== ST18 Suppression of tumorigenicity 18 protein in Homo sapiens ==

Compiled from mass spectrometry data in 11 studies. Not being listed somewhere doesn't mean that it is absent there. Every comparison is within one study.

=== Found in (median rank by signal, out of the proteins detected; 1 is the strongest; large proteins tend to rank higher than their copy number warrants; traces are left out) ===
soleus muscle; no. 330 of 5800 (1 study)
induced neurons; no. 3400 of 7000 (2 studies, 2200 to 4600)
iPSC-derived neuronal cells; no. 5200 of 7600 (1 study)

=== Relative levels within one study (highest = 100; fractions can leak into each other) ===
MOLT-14 cells 100, MOLT-17 cells 9, BE-13 cells 8, KOPN-8 cells 7, down to COG-LL-356h cells 4

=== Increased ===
human neural stem cells differentiated in culture for 14 days vs human neural stem cells in culture | 14 days of differentiation (PBS) vs undifferentiated | 2.1× (n=3)
H9 human embryonic stem cells differentiating into induced neurons by NGN2 induction | day 8 vs day 0 of neuronal differentiation | quantified only in day 8 (n=2)
H9 human embryonic stem cells differentiating into induced neurons by NGN2 induction | day 10 vs day 0 of neuronal differentiation | quantified only in day 10 (n=2)
H9 human embryonic stem cells differentiating into induced neurons by NGN2 induction | day 12 vs day 0 of neuronal differentiation | quantified only in day 12 (n=2)
human iPSC-derived cells carrying doxycycline-inducible NGN2, cultured feeder-free | day 7 of neuronal induction vs undifferentiated iPSCs | quantified only in Day 7 neurons (n=3)
human iPSC-derived cells carrying doxycycline-inducible NGN2, cultured feeder-free | day 14 of neuronal induction vs undifferentiated iPSCs | quantified only in Day 14 neurons (n=3)
human KOLF2.1J iPSCs differentiated into neurons in culture | day 7 of neuronal differentiation vs undifferentiated iPSCs | 3.5× (n=5)
human NGN3-inducible iPSC-derived neurons (NGN3m line) differentiated in culture | day 5 vs day 0 of doxycycline-induced NGN3 differentiation | quantified only in Day 5 (n=3)
human NGN3-inducible iPSC-derived neurons (NGN3m line) differentiated in culture | day 5 vs day 3 of doxycycline-induced NGN3 differentiation | 12× (n=3)
early-stage non-small cell lung cancer tumours | large cell neuroendocrine carcinoma vs adenocarcinoma | 5.1× (n=10)

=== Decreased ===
day-12 induced neurons derived from human H9 embryonic stem cells | ATG12 knockout vs wild type | 1.3× (n=3)
intact dorsal forebrain-enriched telencephalic organoids grown from human H9 embryonic stem cells | day 90 vs day 60 | 1.4× (n=3)

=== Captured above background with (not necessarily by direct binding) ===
human NCI-H69 small cell lung cancer cells | EZH2 ProtA-TurboID vs IgG control, after DMSO | 2.3× (n=3)